## Trypanosoma cruzi Tc00.1047053506201.39 – 25 kDa translation elongation factor 1-beta, putative [Q4DG86]

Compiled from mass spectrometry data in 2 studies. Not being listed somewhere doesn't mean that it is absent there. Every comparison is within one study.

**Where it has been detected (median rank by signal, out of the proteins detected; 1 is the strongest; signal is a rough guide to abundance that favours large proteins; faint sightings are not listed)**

• epimastigotes: no. 18 of 7500 (1 study)
• amastigotes: no. 20 of 4700 (1 study)
• trypomastigotes: no. 19 of 3400 (1 study)
• cultured cells: no. 230 of 1900 (1 study)
• cultured cells: no. 280 of 1900 (1 study)